**Tmem263 Transmembrane protein 263 in Mus musculus [Q9DAM7]**

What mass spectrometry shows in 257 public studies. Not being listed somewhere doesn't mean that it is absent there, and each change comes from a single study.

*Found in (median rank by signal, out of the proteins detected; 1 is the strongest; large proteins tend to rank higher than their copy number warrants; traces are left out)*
- TtT/GF cells | rank 490 of 2000 (1 study)
- intestinal crypts | rank 810 of 4100 (1 study)
- pancreatic beta cells | rank 690 of 2700 (2 studies, 340 to 1000)
- muscle stem cells | rank 1100 of 6900 (1 study)
- neural progenitor cells | rank 920 of 4300 (2 studies, 460 to 1400)
- sublingual gland | rank 1100 of 3900 (1 study)
- calvarial osteoblasts | rank 1300 of 4800 (1 study)
- cochlea | rank 730 of 1500 (1 study)
- pancreas | rank 1700 of 7000 (3 studies, 220 to 2000)
- GT1-7 cells | rank 1300 of 3700 (1 study)
- embryonic fibroblasts | rank 1700 of 6400 (21 studies, middle half 1300 to 2400)
- Pfa1 cells | rank 1500 of 4100 (1 study)
- nucleus accumbens | rank 1800 of 5400 (1 study)
- lung fibroblasts | rank 2100 of 7100 (1 study)
- pancreatic islets | rank 1900 of 5900 (5 studies, 1200 to 4500)
- pluripotent stem cells | rank 2300 of 7000 (1 study)
- cortex | rank 2000 of 5400 (2 studies, 1600 to 2500)
- γδT17 cells | rank 2200 of 6100 (1 study)
- submandibular gland | rank 1800 of 3900 (1 study)
- NIH-3T3 cells | rank 2100 of 5700 (5 studies, 1600 to 4800)
- 3T3-L1 adipocytes | rank 1600 of 3000 (1 study)
- blood progenitor cells | rank 2600 of 8300 (1 study)
- cerebellum | rank 2200 of 5700 (6 studies, 1600 to 3900)
- cancer-associated fibroblasts | rank 2200 of 5500 (1 study)
- cardiac outflow tract | rank 2300 of 6200 (1 study)
- MPC3 cells | rank 1500 of 2500 (1 study)
- frontal cortex | rank 2000 of 4200 (1 study)
- prostate | rank 1700 of 3100 (2 studies, 1400 to 2000)
- NCU10K cells | rank 1900 of 3600 (1 study)
- mammary tumor cells | rank 1600 of 2700 (1 study)
- AML12 cells | rank 2500 of 5800 (2 studies, 2300 to 2600)
- ovary | rank 2700 of 6900 (2 studies, 1600 to 3800)
- bone marrow pro/pre-B cells | rank 2100 of 4200 (1 study)
- Hepa 1-6 cells | rank 2900 of 7800 (1 study)
- CD8+ T cells | rank 2700 of 6700 (8 studies, middle half 2400 to 4200)
- round spermatids | rank 2600 of 6100 (2 studies, 2400 to 2800)
- CD4+ T cells | rank 2600 of 5900 (2 studies, 1900 to 3200)
- MEF cells | rank 2400 of 5100 (1 study)
- striatum | rank 2500 of 5400 (4 studies, 2300 to 3300)
- lymph node T cells | rank 2900 of 7000 (1 study)
- colon (Mus musculus with Citrobacter rodentium) | rank 2400 of 4700 (1 study)
- embryonic stem cells | rank 2500 of 5000 (15 studies, middle half 2200 to 3200)
- neocortex | rank 2500 of 5100 (1 study)
- MIN6 cells | rank 3200 of 8300 (1 study)
- fibroblasts | rank 2900 of 6400 (2 studies, 2600 to 3200)
- CGR8 cells | rank 2800 of 6000 (1 study)
- gastruloids | rank 2600 of 5000 (1 study)
- cortical thymic epithelial cells | rank 2000 of 2900 (1 study)
- brain | rank 2900 of 6000 (23 studies, middle half 2300 to 3800)
- LLC cells | rank 2800 of 5500 (1 study)
- right atrium | rank 2800 of 5500 (1 study)
- mast cells | rank 3100 of 6600 (1 study)
- BV-2 cells | rank 3400 of 8100 (1 study)
- neural stem cells | rank 2400 of 4000 (1 study)
- corpus callosum | rank 2700 of 5100 (2 studies, 2700 to 2800)
- retina | rank 2800 of 5300 (6 studies, 1600 to 3300)
- hepatoma cells | rank 3600 of 8600 (1 study)
- sciatic nerve | rank 3100 of 6700 (4 studies, 1700 to 4300)
- skin | rank 2900 of 5500 (2 studies, 1600 to 4100)
- left atrium | rank 2800 of 5500 (1 study)
- pericytes | rank 2700 of 5000 (1 study)
- heart | rank 2400 of 3900 (3 studies, 1700 to 4000)
- hippocampus | rank 2800 of 5000 (19 studies, middle half 2400 to 3100)
- skeletal muscle | rank 3500 of 7500 (2 studies, 3300 to 3600)
- thymus | rank 3500 of 7800 (3 studies, 1700 to 5100)
- brown adipose tissue | rank 2900 of 5300 (1 study)
- MutuDC cells | rank 3300 of 6400 (1 study)
- spinal cord | rank 3000 of 5300 (2 studies, 2200 to 3800)
- embryo head | rank 3500 of 7400 (1 study)
- hypothalamus | rank 3500 of 7100 (3 studies, 2900 to 4100)
- preMegE bone marrow progenitors | rank 2700 of 4200 (1 study)
- brainstem | rank 2900 of 5000 (2 studies, 1800 to 4100)
- spinal cord stem cell cultures | rank 3700 of 7700 (1 study)
- pancreatic epithelial cells | rank 3100 of 5400 (1 study)
- cerebral cortex | rank 3500 of 6900 (6 studies, 2100 to 4800)
- cortical neurons | rank 3300 of 6000 (5 studies, 2900 to 5500)
- hematopoietic progenitor cells | rank 3400 of 6600 (1 study)
- preCFU-E bone marrow progenitors | rank 2800 of 4400 (1 study)
- T cells | rank 3500 of 6800 (2 studies, 3400 to 3600)
- heart left ventricle | rank 2800 of 4200 (1 study)
- spinal cord neural stem cells | rank 3200 of 5400 (1 study)
- nucleus pulposus | rank 2800 of 4300 (1 study)
- CLU177 cells | rank 2800 of 4100 (1 study)
- Ba/F3 cells | rank 3200 of 5300 (2 studies, 2900 to 3400)
- left ventricle | rank 3100 of 4900 (1 study)
- large intestine | rank 3800 of 7300 (1 study)
- adipose tissue | rank 3600 of 6500 (1 study)
- lung | rank 4100 of 8400 (3 studies, 3700 to 4400)
- intestine | rank 4000 of 7800 (2 studies, 3100 to 4900)
- B16 cells | rank 3400 of 5600 (1 study)
- pancreatic cancer cells | rank 3900 of 7100 (1 study)
- Th2 cells | rank 3900 of 7200 (1 study)
- thalamus | rank 4300 of 8800 (1 study)
- B16-F10 cells | rank 4000 of 7400 (1 study)
- kidney | rank 4000 of 7500 (2 studies, 2900 to 5200)
- epididymal white adipose tissue | rank 3700 of 6200 (3 studies, 2200 to 4800)
- bEnd.3 cells | rank 3400 of 5300 (2 studies, 3000 to 3900)
- glomerulus | rank 4000 of 7200 (2 studies, 2800 to 5100)
- iKras PDAC cells | rank 3400 of 5100 (1 study)
- spermatocytes | rank 3900 of 7000 (1 study)
- stomach | rank 4200 of 7700 (2 studies, 4100 to 4300)
- right ventricle | rank 3400 of 5100 (1 study)
- IMG microglial cells | rank 4300 of 7700 (2 studies, 4200 to 4400)
- midbrain | rank 3500 of 5100 (1 study)
- liver | rank 4400 of 7900 (7 studies, 3300 to 7300)
- head | rank 3800 of 5800 (1 study)
- gonadal adipose tissue | rank 4000 of 6400 (1 study)
- testis | rank 4600 of 8400 (3 studies, 2500 to 5700)
- colon | rank 5000 of 9400 (2 studies, 3900 to 6000)
- subcutaneous white adipose tissue | rank 4300 of 7100 (2 studies, 3600 to 5000)
- blood myeloid cells | rank 4000 of 6000 (1 study)
- somites | rank 4500 of 7500 (1 study)
- prefrontal cortex | rank 4200 of 6400 (1 study)
- immortalized bone marrow-derived macrophages | rank 4300 of 6300 (1 study)
- activated B cells | rank 4800 of 7800 (2 studies, 4500 to 5100)
- small intestine | rank 4500 of 6900 (1 study)
- anterior presomitic mesoderm | rank 4800 of 7500 (1 study)
- ML-1 cells | rank 4600 of 7000 (1 study)
- gonadal white adipocytes | rank 4800 of 7600 (1 study)
- B cells | rank 4800 of 7500 (1 study)
- posterior presomitic mesoderm | rank 5100 of 7400 (1 study)
- brain endothelial cells | rank 5000 of 7200 (1 study)
- forebrain | rank 5200 of 7600 (1 study)
- primary neurons | rank 6200 of 9200 (1 study)

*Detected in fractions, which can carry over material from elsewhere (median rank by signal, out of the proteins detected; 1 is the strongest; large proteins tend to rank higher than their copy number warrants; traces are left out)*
- pancreas, peptide fraction (molecular weight cut-off filtrate) | rank 68 of 510 (1 study)
- bone marrow, membranes | rank 700 of 8900 (1 study)
- mesothelial cells, membranes | rank 640 of 6000 (1 study)
- hepatic stellate cells, membranes | rank 840 of 3900 (1 study)
- cortical neuron neurites, neurites | rank 910 of 4500 (1 study)
- C2C12 cells, cytoplasm | rank 1400 of 6900 (1 study)

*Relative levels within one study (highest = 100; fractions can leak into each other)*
- BV-2 cells 100, cultured microglia 15, microglia 8
- brain 100, liver 36, kidney 20
- fractions of neural stem cells: nucleus 100, cytosol 50, whole 13

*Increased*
- primary B cells from mouse lymph nodes | activated vs naive | quantified only in Activated control (n=3)
- CD19+ B cells sorted from lymph nodes of adult C57BL/6 mice | LPS and IL-4 (24 h) vs naive | 2.7-fold (n=3)
- splenic CD23+ B cells from mice, purified and stimulated in vitro | TLR9 ligand added vs none, in wild-type B cells stimulated with anti-IgM and anti-CD40 | 1.4-fold (n=4)
- single pre-implantation mouse embryos | mTOR inhibitor (2 days) vs normal E4.5 | 4.3-fold (n=5)
- cochleae of male BALB/c mice vs cochleae of adult male BALB/c mice | neonatal vs normal-hearing adult | 5.4-fold (n=3)
- mouse E14Tg2a embryonic stem cells | 2iL to serum/LIF for 1 day vs 2iL | 1.6-fold (n=3)
- mouse H2.35 liver epithelial cells | 10 µM remdesivir vs infected DMSO control | 1.6-fold (n=3)
- mouse kidney medullary (KM) cells | ethanol vs untreated, in wild-type cells | quantified only in WT EtOH (n=3)
- liver of male C57BL/6 mice | CCl4 vs olive oil control | 1.7-fold (n=3)
- cytoplasmic fraction of livers from 3-month-old C57BL/6 mice | hepatocyte-specific Atg7 knockout vs control | 15-fold
- cytoplasmic fraction of livers from 3-month-old C57BL/6 mice | hepatocyte Atg7 knockout with p62 S351A vs control | 11-fold
- cytoplasmic fraction of livers from 3-month-old C57BL/6 mice | hepatocyte Atg7 knockout with p62 T352A vs control | 3.8-fold
- liver of mice | high-fat diet vs normal chow diet | 3.1-fold (n=8)
- phagosomes isolated from RAW264.7 mouse macrophages | IFN-γ activation vs resting | quantified only in IFN-γ (n=3)

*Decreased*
- membrane fraction of bone marrow cells from INR leukemic mice cultured ex vivo | methyl beta-cyclodextrin (6 h) vs vehicle | 2.5-fold (n=3)
- membrane fraction of bone marrow cells from INR leukemic mice cultured ex vivo | methyl beta-cyclodextrin (24 h) vs vehicle | 1.8-fold (n=3)
- sorted CD45-intermediate B220-intermediate IgM-negative pro- and pre-B cell precursors from bone marrow of mice | leukemia with heterozygous mutant IL7R vs control pro/pre-B cells | 1.7-fold (n=3)
- mouse embryonic fibroblasts and early iPSC colonies during reprogramming with Yamanaka factors | CYLD-deficient vs wild-type, day 4 of reprogramming | 3.6-fold (n=3)
- mouse embryonic fibroblasts and early iPSC colonies during reprogramming with Yamanaka factors | day 3 vs day 0 of reprogramming, wild-type | 3.1-fold (n=3)
- immortalized mouse embryonic fibroblasts | Lonp1 siRNA knockdown (48 h) vs non-targeting siRNA | 2.9-fold (n=3)
- immortalized mouse embryonic fibroblasts | Clpp knockout plus Lonp1 knockdown vs control | 2.1-fold (n=3)
- immortalized mouse embryonic fibroblasts | Lonp1 siRNA knockdown vs non-targeting siRNA, both in Clpp knockout cells | 2.3-fold (n=3)
- mouse embryonic stem cell-derived gastruloids | 48 h vs 0 h | 1.9-fold (n=3)
- mouse embryonic stem cell-derived gastruloids | 96 h vs 0 h | 1.7-fold (n=3)
- liver of male C57BL/6 mice | NPLC0393 vs no NPLC0393, both with CCl4 | 1.7-fold (n=3)
- cytoplasmic fraction of livers from 3-month-old C57BL/6 mice | p62 T352A knock-in vs p62 wild type, both with hepatocyte Atg7 knockout | 5-fold
- liver of mice | treadmill exercise training vs sedentary, both on a high-fat diet | 2.4-fold (n=8)
- quiescent primary lung fibroblasts from mice, grown to confluence in culture | 32 °C vs 37 °C, both in 350 mOsm/l medium | 1.4-fold (n=2)
- mouse embryonic fibroblast (MEF) cells | osmotic stress (sucrose 450 mosm/L, 24 h) vs control medium, both mock transfected | 3.5-fold (n=5)
- mouse embryonic fibroblast (MEF) cells | osmotic stress (sucrose 450 mosm/L, 24 h) vs control medium, both Bpgm knockdown | 3.3-fold (n=5)
- pancreas of mice | cerulein-induced acute pancreatitis vs sham | 2.1-fold (n=6)
- paw skin (dermis and epidermis) of C57BL/6J mice | 14-week-old vs 4-week-old females | 2.6-fold (n=4)
- proximal colon of mice | treated vs untreated | 1.7-fold (n=8)
- sciatic nerve of 4-week-old male mice | spared nerve injury vs sham surgery, 7 days after | 1.6-fold (n=6)
- back skin of mice | old vs young | 1.4-fold (n=4)

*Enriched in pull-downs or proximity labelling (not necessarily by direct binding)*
- streptavidin pull-downs from striatum of adult mice with APEX2 expressed in dopaminergic neurons | APEX2 labeling vs APEX2-negative control | quantified only in Str APEX2 (n=4)

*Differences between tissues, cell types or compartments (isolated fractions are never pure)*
- Mus musculus | distal vs proximal colon epithelium | quantified only in proximal colon (n=4)
- Mus musculus | dorsal spinal cord vs dorsal root ganglia | 2.4-fold higher (n=6)
- Mus musculus | kidney vs brain | 5-fold lower (n=2)
- Mus musculus | liver vs brain | 2.8-fold lower (n=2)
- mouse neural stem cells | nucleus vs whole cell input | 6.7-fold higher (n=4)
- Mus musculus | pDC vs cDC2 | 2.3-fold higher (n=4)
- heart tissue of mice | right atrium vs right ventricle | 2-fold higher (n=3)
- Mus musculus | thymus vs spleen | 2.4-fold higher (n=3)